Title: purA, Adenylosuccinate synthetase, Escherichia coli

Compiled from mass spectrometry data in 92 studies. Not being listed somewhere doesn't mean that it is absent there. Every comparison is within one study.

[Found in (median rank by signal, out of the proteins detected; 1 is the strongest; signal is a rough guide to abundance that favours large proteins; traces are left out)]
- biofilm [#52 of 2100 (2 studies, 46 to 58)]
- cultured cells (Escherichia coli with Eggerthella lenta) [#54 of 1300 (1 study)]
- cultured cells (Escherichia coli with Piromyces finnis) [#65 of 1600 (1 study)]
- adhered cells [#56 of 1000 (1 study)]
- cultured cells [#90 of 1600 (73 studies, middle half 64 to 130)]
- cultured cells (Escherichia coli with Escherichia virus T7) [#160 of 2700 (1 study)]
- cultured cells (Escherichia coli with Escherichia phage hildybeyeler) [#150 of 2400 (1 study)]
- bdelloplasts (Escherichia coli with Bdellovibrio bacteriovorus) [#150 of 670 (1 study)]
- SNU-C5 cells (Homo sapiens with Escherichia coli) [#3000 of 9100 (1 study)]

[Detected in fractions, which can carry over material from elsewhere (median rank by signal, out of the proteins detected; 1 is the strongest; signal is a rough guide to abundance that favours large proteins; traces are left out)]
- cultured cells, protein aggregates [#35 of 2400 (1 study)]
- cultured cells, membrane vesicles, gradient fraction 8 [#48 of 2000 (1 study)]
- cultured cells, membrane vesicles [#48 of 1500 (1 study)]
- culture medium (Escherichia phage lambda with Escherichia coli) [#51 of 1500 (1 study)]
- cultured cells, membrane vesicles, gradient fraction 10 [#57 of 1100 (1 study)]
- cultured cells, membrane vesicles, gradient fraction 7 [#87 of 2000 (1 study)]
- cultured cells, membrane vesicles, gradient fraction 11 [#93 of 1900 (1 study)]
- cultured cells, membranes [#120 of 2000 (1 study)]
- cultured cells, 20S particles [#90 of 1100 (1 study)]
- cultured cells, soluble fraction [#120 of 2100 (1 study)]
- cultured cells, Tris-soluble fraction [#88 of 830 (1 study)]
- cultured cells, OOPS interphase [#100 of 1100 (1 study)]
- cultured cells, insoluble fraction [#140 of 1900 (3 studies, 43 to 200)]
- cultured cells, membrane vesicles, gradient fraction 6 [#160 of 2000 (1 study)]
- cultured cells, 30S ribosomal particles [#130 of 1000 (1 study)]
- cultured cells, inclusion bodies [#140 of 1100 (1 study)]
- cultured cells, cell surface [#110 of 700 (1 study)]
- colony biofilm, outer membrane and extracellular matrix [#110 of 610 (1 study)]
- cultured cells, extracellular vesicles [#130 of 750 (1 study)]
- cultured cells, membrane vesicles, gradient fraction 5 [#210 of 2000 (1 study)]
- cultured cells, membrane vesicles, gradient fraction 3 [#200 of 1600 (1 study)]
- cultured cells, membrane vesicles, gradient fraction 4 [#250 of 2000 (1 study)]
- cultured cells, outer membrane [#110 of 400 (1 study)]
- cultured cells, 50S ribosomal particles [#180 of 860 (1 study)]
- cultured cells, 40S particles [#200 of 1000 (1 study)]
- cultured cells, ribosomes [#170 of 660 (1 study)]
- cultured cells, soluble high molecular weight fraction [#450 of 1800 (1 study)]

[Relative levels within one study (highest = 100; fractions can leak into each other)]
- fractions of cultured cells: membrane vesicles, gradient fraction 8 100, membrane vesicles 96, membrane vesicles, gradient fraction 10 73, membrane vesicles, gradient fraction 7 72, down to membrane vesicles, gradient fraction 4 40
- fractions of cultured cells: Tris-soluble fraction 100, Tris/Triton X-100-soluble fraction 2, Tris/SDS-soluble fraction 1

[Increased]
- exponential phase vs lag phase — Escherichia coli K-12 DH5α cells grown in M9LB medium — 1.4× (n=3)
- exponential phase vs lag phase — OOPS interphase (protein-RNA adducts) from UV-cross-linked Escherichia coli K-12 DH5α cells grown in M9LB medium — 1.4× (n=3)
- EPEC-1 infection (2 h) vs uninfected — human SNU-C5 colorectal cancer cells — 120× (n=2)
- EPEC-2 infection (2 h) vs uninfected — human SNU-C5 colorectal cancer cells — 99× (n=2)
- EPEC-1 TirAA infection (2 h) vs uninfected — human SNU-C5 colorectal cancer cells — 150× (n=2)

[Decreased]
- L31 deletion vs wild type — Escherichia coli K-12 MG1655 cells — 1.6× (n=3)
- human serum vs RPMI medium, 2 h — Escherichia coli clinical strain MS14384 cells — 1.8× (n=6)
- human serum vs RPMI medium, 2 h — Escherichia coli clinical strain MS14387 cells — 2.1× (n=6)
- early stationary phase vs exponential phase — OOPS interphase (protein-RNA adducts) from UV-cross-linked Escherichia coli K-12 DH5α cells grown in M9LB medium — 1.5× (n=3)
- nitroxoline-resistant mutant M10 vs wild type — Escherichia coli ATCC 25922 grown to early stationary phase in Mueller-Hinton broth — 2× (n=4)
- evolved K4Me1 vs K4e parental strain, during mevalonate production — engineered formatotrophic Escherichia coli K4 strains carrying the mevalonate pathway plasmid — 1.7× (n=4)
- K4M* strain vs K4e parental strain — engineered formatotrophic Escherichia coli K4 strains — 2× (n=3)
- evolved K4Me1 vs K4e parental strain — engineered formatotrophic Escherichia coli K4 strains — 1.9× (n=3)
- evolved K4Me2 vs K4e parental strain — engineered formatotrophic Escherichia coli K4 strains — 2.4× (n=3)

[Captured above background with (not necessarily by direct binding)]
- Ap4A photoaffinity probe with UV vs without UV — streptavidin pull-downs from wild-type Escherichia coli cell lysate — 16× (n=3)

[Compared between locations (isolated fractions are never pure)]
- Tris/Triton X-100-soluble fraction vs Tris-soluble fraction — Escherichia coli K-12 MG1655 cells grown in LB to early stationary phase — 31× lower (n=3)
- Tris/SDS-soluble fraction vs Tris-soluble fraction — Escherichia coli K-12 MG1655 cells grown in LB to early stationary phase — 86× lower (n=3)